**Escherichia coli frdA – Fumarate reductase flavoprotein subunit**

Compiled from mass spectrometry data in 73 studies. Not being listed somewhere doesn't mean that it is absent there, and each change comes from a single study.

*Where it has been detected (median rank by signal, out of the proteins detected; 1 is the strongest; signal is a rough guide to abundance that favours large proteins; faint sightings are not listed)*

- adhered cells; #57 of 1000 (1 study)
- cultured cells (Escherichia coli with Eggerthella lenta); #97 of 1300 (1 study)
- biofilm; #290 of 2100 (2 studies, 190 to 380)
- cultured cells (Escherichia coli with Escherichia phage hildybeyeler); #310 of 2400 (1 study)
- cultured cells (Escherichia coli with Piromyces finnis); #310 of 1600 (1 study)
- cultured cells; #370 of 1800 (59 studies, middle half 160 to 640)
- cultured cells (Escherichia coli with Escherichia virus T7); #640 of 2700 (1 study)

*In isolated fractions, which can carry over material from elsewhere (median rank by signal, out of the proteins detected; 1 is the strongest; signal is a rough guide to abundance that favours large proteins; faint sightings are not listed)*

- cultured cells, membrane vesicles, gradient fraction 4; #19 of 2000 (1 study)
- cultured cells, membrane vesicles, gradient fraction 5; #26 of 2000 (1 study)
- cultured cells, membrane vesicles, gradient fraction 3; #29 of 1600 (1 study)
- cultured cells, membrane vesicles, gradient fraction 6; #37 of 2000 (1 study)
- cultured cells, membranes; #46 of 2000 (1 study)
- cultured cells, inclusion bodies; #46 of 1100 (1 study)
- cultured cells, membrane vesicles, gradient fraction 7; #71 of 2000 (1 study)
- cultured cells, membrane vesicles, gradient fraction 11; #88 of 1900 (1 study)
- cultured cells, outer membrane; #51 of 400 (1 study)
- cultured cells, membrane vesicles, gradient fraction 8; #180 of 2000 (1 study)
- cultured cells, Tris/SDS-soluble fraction; #110 of 650 (1 study)
- colony biofilm, outer membrane and extracellular matrix; #120 of 610 (1 study)
- cultured cells, insoluble fraction; #280 of 2000 (2 studies, 78 to 480)
- cultured cells, Tris-soluble fraction; #200 of 830 (1 study)

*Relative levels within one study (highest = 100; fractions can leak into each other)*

- fractions of cultured cells: membrane vesicles, gradient fraction 4 100, membrane vesicles, gradient fraction 3 81, membrane vesicles, gradient fraction 5 71, membrane vesicles, gradient fraction 2 54, down to membrane vesicles 21
- fractions of cultured cells: Tris/Triton X-100-soluble fraction 100, Tris/SDS-soluble fraction 5, Tris-soluble fraction 2

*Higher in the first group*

- valine added vs no addition, editing-deficient IleRS with clpB deletion [Escherichia coli K-12 cells]: 1.6-fold (n=4)
- valine added vs no addition, editing-deficient IleRS [Escherichia coli K-12 cells]: 1.7-fold (n=4)
- norvaline added vs no addition, editing-deficient IleRS [Escherichia coli K-12 cells]: 1.5-fold (n=4)
- relA spoT double mutant vs wild type [Escherichia coli MG1655 cultures grown to mid-log phase]: 1.9-fold (n=3)
- exponential phase vs lag phase [Escherichia coli K-12 DH5α cells grown in M9LB medium]: 1.4-fold (n=3)
- early stationary phase vs exponential phase [Escherichia coli K-12 DH5α cells grown in M9LB medium]: 2.1-fold (n=3)
- exponential phase vs lag phase [OOPS interphase (protein-RNA adducts) from UV-cross-linked Escherichia coli K-12 DH5α cells grown in M9LB medium]: 2.3-fold (n=3)
- evolved K4Me2 vs K4e parental strain, during mevalonate production [engineered formatotrophic Escherichia coli K4 strains carrying the mevalonate pathway plasmid]: 1.8-fold (n=4)
- evolved K4Me1 vs K4e parental strain [engineered formatotrophic Escherichia coli K4 strains]: 1.7-fold (n=3)
- evolved K4Me2 vs K4e parental strain [engineered formatotrophic Escherichia coli K4 strains]: 2.1-fold (n=3)
- glucose plus casamino acids vs glucose only, wild type [Escherichia coli BW25113 cells grown in M9 minimal medium]: 2.2-fold (n=3)
- glucose plus casamino acids vs glucose only, argR deletion [Escherichia coli BW25113 cells grown in M9 minimal medium]: 2.5-fold (n=3)
- glucose plus casamino acids vs glucose only, strain LY177 [Escherichia coli cells grown in M9 minimal medium]: 2.7-fold (n=3)
- 0.5 mM IPTG vs no IPTG, phaB plasmid [engineered E. coli strain MX203 cultures]: 1.9-fold (n=3)

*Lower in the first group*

- L31 deletion vs wild type [Escherichia coli K-12 MG1655 cells]: 2.3-fold (n=3)
- pta mutant vs wild type [Escherichia coli cells]: 1.8-fold (n=3)
- dnaKJ deletion vs wild type [Escherichia coli MG1655 cells grown in LB]: 2.7-fold (n=2)
- dnaKJ and lon deletion vs wild type [Escherichia coli MG1655 cells grown in LB]: 2.4-fold (n=2)
- CP4-57 prophage deletion vs wild type, both with pMW118 vector [Escherichia coli BW25113 cultures carrying the pMW118 vector]: 1.7-fold (n=3)
- periplasmic hGH production (DsbA signal peptide) vs empty vector [Escherichia coli W3110 Δrha cells carrying a rhamnose-inducible expression vector, grown in LB]: 1.9-fold (n=3)
- periplasmic hGH production (Hbp signal peptide) vs empty vector [Escherichia coli W3110 Δrha cells carrying a rhamnose-inducible expression vector, grown in LB]: 2.7-fold (n=3)
- periplasmic hGH production (OmpA signal peptide) vs empty vector [Escherichia coli W3110 Δrha cells carrying a rhamnose-inducible expression vector, grown in LB]: 2.2-fold (n=3)
- nanopillar surface NW-850-5 vs smooth titanium control surface [Escherichia coli K12 cells recovered from titanium discs after 24 h]: 2.2-fold (n=3)
- fur deletion vs wild type, anaerobic growth [uropathogenic Escherichia coli CFT073 cells grown in MOPS glucose minimal medium]: 3.2-fold (n=3)
- aerobic vs anaerobic growth, wild type [uropathogenic Escherichia coli CFT073 cells grown in MOPS glucose minimal medium]: 4.7-fold (n=3)
- fur deletion vs wild type, anaerobic growth [Escherichia coli K-12 MG1655 cells grown in MOPS glucose minimal medium]: 4.3-fold (n=3)
- fur deletion vs wild type, aerobic growth [Escherichia coli K-12 MG1655 cells grown in MOPS glucose minimal medium]: 4.4-fold (n=3)
- aerobic vs anaerobic growth, wild type [Escherichia coli K-12 MG1655 cells grown in MOPS glucose minimal medium]: 6.8-fold (n=3)
- 90 min outgrowth vs stationary phase (0 min) [Escherichia coli K-12 cells growing in LB]: 2.6-fold (n=2)
- miaA deletion vs wild type [extraintestinal pathogenic Escherichia coli strain UTI89 grown in LB to mid-log phase]: 1.8-fold (n=3)
- hfq deletion vs wild type [Escherichia coli K-12 MG1655 cells grown in Gutnick minimal medium and nitrogen-starved for 24 h]: 1.3-fold (n=3)
- lon E240K suppressor vs rnpA49 parent, both at 30 C [Escherichia coli K-12 MG1655 cultures]: 1.5-fold (n=2)
- lon E240K suppressor vs rnpA49 parent, both at 40 C [Escherichia coli K-12 MG1655 cultures]: 1.9-fold (n=2)
- 5x rnpA49 amplification vs rnpA49 parent, both at 30 C [Escherichia coli K-12 MG1655 cultures]: 1.3-fold (n=2)
- 5x rnpA49 amplification vs rnpA49 parent, both at 40 C [Escherichia coli K-12 MG1655 cultures]: 2-fold (n=2)
- recA deletion vs wild type, both treated with ciprofloxacin [Escherichia coli ATCC 25922 cultures in LB medium]: 1.9-fold (n=6)
- recA deletion vs wild type, both treated with ciprofloxacin [Escherichia coli clinical isolate FI14 cultures in LB medium]: 2.9-fold (n=6)
- tusA deletion vs wild type [Escherichia coli BW25113 cells grown anaerobically in LB with nitrate]: 2.2-fold (n=3)
- mnmA deletion vs wild type [Escherichia coli BW25113 cells grown anaerobically in LB with nitrate]: 1.5-fold (n=3)
- 2,2'-dipyridyl (iron chelation) vs no chelator, in tusA deletion [Escherichia coli BW25113 cells grown anaerobically in LB with nitrate]: 2.8-fold (n=3)

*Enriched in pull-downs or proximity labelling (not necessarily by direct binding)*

- RpoB-SPA pull-down vs untagged K12 mock pull-down [anti-FLAG pull-downs from Escherichia coli K12 lysate with TEV elution]: 3.1-fold (n=3, technical repeats)
- PpiD-SPA pull-down vs control pull-down [anti-FLAG pull-downs of peptidisc-reconstituted membrane proteome from Escherichia coli K-12 cells]: 4.9-fold (n=6)

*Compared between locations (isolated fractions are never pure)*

- Tris/Triton X-100-soluble fraction vs Tris-soluble fraction [Escherichia coli K-12 MG1655 cells grown in LB to early stationary phase]: 100-fold higher (n=3)
- Tris/SDS-soluble fraction vs Tris-soluble fraction [Escherichia coli K-12 MG1655 cells grown in LB to early stationary phase]: 2.9-fold higher (n=3)
- outer membrane vesicles vs parent whole bacteria [Escherichia coli cultured cells]: 25-fold lower (n=3)